== TG 20:5_40:6 ==

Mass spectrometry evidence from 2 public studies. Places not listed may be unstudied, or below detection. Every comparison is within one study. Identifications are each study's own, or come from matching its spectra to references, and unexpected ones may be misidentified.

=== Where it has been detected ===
- liver (Mus musculus) [1 study]
- liver tumor (Mus musculus) [1 study]

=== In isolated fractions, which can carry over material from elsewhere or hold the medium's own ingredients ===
- SH-SY5Y cells, endolysosomes (Homo sapiens) [1 study]

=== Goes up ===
- high fat diet vs control diet, both PBS injected [liver of adult male C57BL/6N mice]: 4.4x (n=4)
- tumor vs adjacent liver, high fat diet with diethylnitrosamine [hepatocellular carcinoma tumor tissue of adult male C57BL/6N mice vs liver of adult male C57BL/6N mice]: 3.2x (n=4)